CTHT_0003460, Transcription initiation factor IIF subunit beta in Chaetomium thermophilum [G0RZM2]

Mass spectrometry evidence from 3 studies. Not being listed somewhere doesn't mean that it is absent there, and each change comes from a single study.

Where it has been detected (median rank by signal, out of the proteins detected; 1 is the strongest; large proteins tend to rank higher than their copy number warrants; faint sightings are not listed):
mycelium  #2600 of 3700 (1 study)
cultured cells  #3200 of 5000 (1 study)

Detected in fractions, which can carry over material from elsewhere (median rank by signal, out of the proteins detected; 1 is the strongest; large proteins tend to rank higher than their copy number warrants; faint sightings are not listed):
cultured cells, high-molecular-weight SEC fractions  #820 of 3000 (1 study)